## Protein Churchill (Churc1), Mus musculus

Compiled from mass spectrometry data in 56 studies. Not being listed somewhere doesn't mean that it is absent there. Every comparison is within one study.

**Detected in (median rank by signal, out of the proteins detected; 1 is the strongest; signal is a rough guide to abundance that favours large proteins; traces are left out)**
CD4+ T cells — no. 2800 of 6900 (2 studies, 2700 to 3000)
small cell lung cancer cells — no. 2600 of 5700 (1 study)
cytotoxic T cells — no. 3000 of 6600 (3 studies, 2900 to 3700)
microglia — no. 3600 of 6700 (4 studies, 3300 to 6700)
CD8+ T cells — no. 3900 of 7000 (4 studies, 2700 to 4700)
Hepa 1-6 cells — no. 4100 of 7800 (1 study)
large intestine — no. 4000 of 7300 (1 study)
mast cells — no. 3800 of 6600 (1 study)
stomach — no. 4000 of 7100 (1 study)
activated splenocytes — no. 3400 of 5000 (1 study)
kidney — no. 3800 of 5900 (1 study)
BV-2 cells — no. 4200 of 7100 (2 studies, 3000 to 5400)
embryonic fibroblasts — no. 4700 of 8800 (3 studies, 4400 to 6000)
bone marrow-derived macrophages — no. 4100 of 6400 (2 studies)
liver — no. 4400 of 7100 (9 studies, middle half 4100 to 4700)
cerebral cortex — no. 4300 of 6800 (1 study)
embryonic stem cells — no. 4200 of 6400 (3 studies, 3100 to 5000)
MutuDC cells — no. 4300 of 6400 (1 study)
NIH-3T3 cells — no. 4400 of 6800 (1 study)
hippocampus — no. 4400 of 6700 (1 study)
neuroblastoma tumor — no. 5000 of 8200 (2 studies, 4000 to 6000)
Th2 cells — no. 4700 of 7200 (1 study)
spleen — no. 5400 of 8600 (3 studies, 4500 to 5800)
T cells — no. 5000 of 7400 (1 study)
IMG microglial cells — no. 5300 of 8100 (1 study)
hepatoma cells — no. 5700 of 8600 (1 study)
colon — no. 6300 of 9400 (2 studies, 6100 to 6400)

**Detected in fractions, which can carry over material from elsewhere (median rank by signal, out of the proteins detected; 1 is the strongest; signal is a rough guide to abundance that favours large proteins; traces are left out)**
brain microvessels, microvascular fragments — no. 2700 of 9100 (1 study)

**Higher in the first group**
activated vs naive — primary B cells from mouse lymph nodes — 2.1-fold (n=3)
LPS and IL-4 (24 h) vs naive — CD19+ B cells sorted from lymph nodes of adult C57BL/6 mice — 2.7-fold (n=3)
TLR9 ligand added vs none, in Rock1 knockout B cells stimulated with anti-IgM and anti-CD40 — splenic CD23+ B cells from mice, purified and stimulated in vitro — 1.3-fold (n=4)
anti-IgM (40 h) vs naive — B cells purified from lymph nodes of adult C57BL/6 mice — 1.6-fold (n=3)
anti-IgM + anti-CD40 (40 h) vs naive — B cells purified from lymph nodes of adult C57BL/6 mice — 1.6-fold (n=3)
day 3 vs day 0 of reprogramming, wild-type — mouse embryonic fibroblasts and early iPSC colonies during reprogramming with Yamanaka factors — 3.3-fold (n=3)
6-AN/Cys@ZIF-8 (24 h) vs untreated — mouse Hepa1-6 hepatoma cells — 1.6-fold (n=4)
imiquimod with vehicle gel vs vehicle gel only — back skin of adult mice — 1.6-fold (n=6)

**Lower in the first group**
24 h starvation vs untreated — cultured Kras-driven mouse cancer cells (PMXS vector control line) — 1.5-fold (n=3)
CD3/CD28 activation for 48 h vs non-stimulated, empty vector — primary CD4+ T cells from mice transduced with an empty vector — 2.4-fold (n=4)
CYLD-deficient vs wild-type, day 3 of reprogramming — mouse embryonic fibroblasts and early iPSC colonies during reprogramming with Yamanaka factors — 2.2-fold (n=3)
CYLD-deficient vs wild-type, day 4 of reprogramming — mouse embryonic fibroblasts and early iPSC colonies during reprogramming with Yamanaka factors — 3-fold (n=3)
CMTR1 conditional knockout (Emx1-Cre) vs wild type — hippocampus of 10-week-old male mice — 2-fold (n=4)
IL-4 vs untreated — cultured primary mouse mast cells — 1.5-fold (n=4)
CpG vs mock — MutuDC dendritic cell line from mouse — 1.5-fold (n=3)
zileuton vs vehicle gel, both with imiquimod — back skin of adult mice — 1.9-fold (n=6)

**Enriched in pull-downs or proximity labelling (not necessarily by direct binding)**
HA-IKZF1 wild-type pull-down vs control cells pull-down — anti-HA pull-downs from mouse B3 pre-B cells — quantified only in IKZF1 wild type (n=3)